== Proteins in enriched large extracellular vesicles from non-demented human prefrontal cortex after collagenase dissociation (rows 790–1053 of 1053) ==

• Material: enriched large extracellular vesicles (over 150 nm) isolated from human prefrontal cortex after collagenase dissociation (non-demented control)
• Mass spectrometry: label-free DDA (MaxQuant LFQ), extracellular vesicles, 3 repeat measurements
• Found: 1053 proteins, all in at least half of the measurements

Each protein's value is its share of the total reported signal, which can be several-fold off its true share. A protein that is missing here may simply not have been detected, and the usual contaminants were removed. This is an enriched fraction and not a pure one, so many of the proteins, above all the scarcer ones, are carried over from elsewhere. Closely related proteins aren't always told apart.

rank	gene	share (ppm)	seen_in
790	CYRIA	55	3/3
791	VAPA	55	3/3
792	ASS1	55	3/3
793	GDAP1	55	3/3
794	EPDR1	55	3/3
795	ALDH3A2	54	3/3
796	PSMD6	54	3/3
797	CAPZA1	54	3/3
798	VPS26A	54	3/3
799	TXNL1	54	3/3
800	CD14	53	3/3
801	LRRC57	53	3/3
802	UBE2V2	53	3/3
803	DPYSL4	53	3/3
804	CPE	53	3/3
805	FABP5	53	3/3
806	SNX1	53	3/3
807	CXADR	53	3/3
808	DARS1	53	3/3
809	TMED10	53	3/3
810	FABP7	52	3/3
811	H4C1	52	3/3
812	BLVRA	52	2/3
813	SLC6A13	52	3/3
814	NDUFB7	52	3/3
815	MLC1	52	3/3
816	RPS8	51	3/3
817	ABCG2	51	2/3
818	PRKACA	50	3/3
819	RDX	50	3/3
820	CAPN5	50	3/3
821	NHERF1	50	3/3
822	RAB6A	50	3/3
823	PREPL	49	3/3
824	CACNA2D2	49	3/3
825	PPP3CB	48	3/3
826	CTNNA2	48	3/3
827	DDX39B/DDX39A	48	3/3
828	APOO	48	3/3
829	HNRNPK	48	3/3
830	CPPED1	47	3/3
831	ATIC	47	3/3
832	AKR7A2	47	3/3
833	PSMB4	47	3/3
834	RPS9	47	3/3
835	PPP1R7	46	3/3
836	DLST	46	3/3
837	PAFAH1B3	46	3/3
838	SEC14L2	45	3/3
839	CAV2	45	3/3
840	ADCYAP1R1	45	3/3
841	CORO1C	44	3/3
842	FERMT2	44	3/3
843	GABBR1	44	2/3
844	SLC13A5	44	3/3
845	MTPN	44	3/3
846	ICAM1	43	3/3
847	COPS3	43	3/3
848	FDPS	43	2/3
849	PEA15	43	2/3
850	ATP5PO	42	3/3
851	DBI	42	3/3
852	APEX1	41	3/3
853	PIP5K1C	41	3/3
854	PITPNA	41	3/3
855	UQCRQ	41	3/3
856	PTPN11	40	3/3
857	PPP1CC	40	3/3
858	NDUFB8	40	3/3
859	SGCD	40	2/3
860	GCLC	40	3/3
861	XPNPEP1	39	2/3
862	HARS1	39	3/3
863	ANPEP	39	3/3
864	RUFY3	39	3/3
865	RPL6	39	3/3
866	RGS7	39	3/3
867	SLC25A1	38	3/3
868	MRC1	38	3/3
869	BLVRB	38	3/3
870	CHL1	38	3/3
871	FKBP4	37	3/3
872	RPH3A	37	3/3
873	NAGK	37	3/3
874	ARPC5L	37	2/3
875	MARCKSL1	36	3/3
876	CMBL	36	3/3
877	ACAT1	36	2/3
878	MYO1C	35	3/3
879	RPS18	35	3/3
880	MAP2	35	3/3
881	MAPRE3	35	3/3
882	MBLAC2	35	3/3
883	NECAB1	35	3/3
884	ORM1	35	3/3
885	SLC13A3	35	2/3
886	PFN2	35	2/3
887	RPL4	35	3/3
888	EEA1	34	3/3
889	BST2	34	2/3
890	TPP2	34	3/3
891	RPL23	34	3/3
892	LMAN2	34	3/3
893	RDH11	34	3/3
894	PGRMC2	33	2/3
895	COMT	33	3/3
896	SLC30A1	33	2/3
897	DPP3	33	3/3
898	SLC16A1	33	3/3
899	CTBP1/CTBP2	33	3/3
900	GARS1	33	3/3
901	GYG1	32	3/3
902	PALM	32	3/3
903	CD99	32	2/3
904	RAB8B/RAB8A	32	3/3
905	KCNAB2	32	3/3
906	GPX4	32	2/3
907	CUL3	31	3/3
908	CRABP1	31	2/3
909	EIF2S3/EIF2S3B	31	3/3
910	RAB4A/RAB4B	31	3/3
911	ITGAX	31	3/3
912	PRPSAP1	31	3/3
913	USP14	31	3/3
914	PSME2	31	2/3
915	FCGR1A/FCGR1BP	31	3/3
916	TAGLN2	31	3/3
917	DDAH2	31	3/3
918	MTHFD1	31	3/3
919	MLEC	30	3/3
920	MAP6	30	3/3
921	ASPA	30	3/3
922	GET3	30	3/3
923	NCSTN	30	3/3
924	KIAA0513	30	3/3
925	VTA1	29	2/3
926	HEXB	29	3/3
927	SERPINB6	29	3/3
928	ACADVL	29	2/3
929	ITGA5	29	3/3
930	RPN2	28	3/3
931	GGT7	28	3/3
932	BDH1	28	3/3
933	MCAM	28	3/3
934	AGT	28	2/3
935	GPHN	28	3/3
936	FHL1	27	3/3
937	MRAS	27	3/3
938	EGFR	27	3/3
939	ANO6	27	3/3
940	CYBA	27	2/3
941	DLAT	27	2/3
942	HIBADH	27	3/3
943	SLC22A6	27	3/3
944	TPT1	27	3/3
945	GGT1/GGT2P/GGT3P	27	2/3
946	SNCA	27	2/3
947	CD99L2	27	2/3
948	LHPP	27	3/3
949	MTARC2	26	3/3
950	CPNE1	26	2/3
951	JAM3	26	3/3
952	ROCK2	26	3/3
953	PSMA1	26	3/3
954	HAGH	26	2/3
955	DAD1	26	2/3
956	HGS	25	3/3
957	NQO2	25	3/3
958	SUSD2	25	2/3
959	HSPA4L	25	2/3
960	PSMB2	25	2/3
961	ASPH	25	2/3
962	NDUFA12	25	2/3
963	DPP7	25	2/3
964	RPL30	25	2/3
965	BAX	25	2/3
966	PFKFB2	24	3/3
967	PNPO	24	2/3
968	SRC/YES1/FYN	24	3/3
969	RPL24	24	3/3
970	KYAT3	24	3/3
971	TPBG	24	3/3
972	VARS1	23	2/3
973	MELTF	23	2/3
974	PA2G4	23	3/3
975	MPZL1	23	2/3
976	PGM2	23	3/3
977	SACM1L	23	2/3
978	GATD3	23	3/3
979	RPL13	23	2/3
980	STRAP	22	2/3
981	PTMA	22	3/3
982	HSPB1	22	3/3
983	PHF24	22	3/3
984	RPL10	22	2/3
985	S100A16	22	2/3
986	AKAP12	21	3/3
987	NQO1	21	2/3
988	ACSS1	21	3/3
989	SRM	21	3/3
990	RPS3A	21	3/3
991	CLTA	21	3/3
992	ARRB1	21	3/3
993	SLC15A2	21	2/3
994	CSNK2A3/CSNK2A1	20	3/3
995	VPS29	20	3/3
996	SDHB	20	2/3
997	UBE2M	20	3/3
998	TNC	20	3/3
999	FRRS1L	20	3/3
1000	H2BC13/H2BC14/H2BC15/…	20	3/3
1001	PSMB6	20	2/3
1002	RPL13A/RPL13AP3	20	2/3
1003	RAB23	20	3/3
1004	KIF2A	20	3/3
1005	MBOAT7	20	2/3
1006	ACTN2	20	3/3
1007	CLDN11	19	2/3
1008	CAMK1D/CAMK1	19	3/3
1009	AP3B2	19	2/3
1010	PACS1	19	3/3
1011	FARSA	18	2/3
1012	ERP44	18	3/3
1013	HLA-DPB1	18	3/3
1014	FN3K	18	2/3
1015	TM9SF4	18	2/3
1016	STT3A	18	3/3
1017	CCNY	18	2/3
1018	GAD2	17	2/3
1019	GRM2	17	2/3
1020	NIBAN1	17	3/3
1021	CPNE4	17	3/3
1022	EPRS1	17	3/3
1023	RPL10A	17	3/3
1024	PRCP	17	2/3
1025	ASRGL1	17	3/3
1026	GPR158	16	2/3
1027	OAT	16	2/3
1028	DCTN2	16	2/3
1029	SAMM50	16	2/3
1030	SEC22B	16	2/3
1031	SLC8A1	15	2/3
1032	C4B/C4A	15	3/3
1033	RFTN2	15	3/3
1034	CKAP4	15	2/3
1035	CRAT	14	3/3
1036	RBP1	14	2/3
1037	STXBP5/STXBP5L	14	2/3
1038	PCCB	14	2/3
1039	CHID1	14	2/3
1040	ECHS1	13	2/3
1041	OGDH	13	2/3
1042	PLXNC1	12	2/3
1043	NEFL	12	3/3
1044	RUVBL1	12	2/3
1045	ITGB8	11	2/3
1046	COPS6	11	2/3
1047	SLC6A9	10	2/3
1048	CLPTM1	10	2/3
1049	TRPV2	9.2	2/3
1050	STXBP3	8.9	2/3
1051	GMPPB	8.5	2/3
1052	ATXN10	8.5	2/3
1053	ADAM9	8	2/3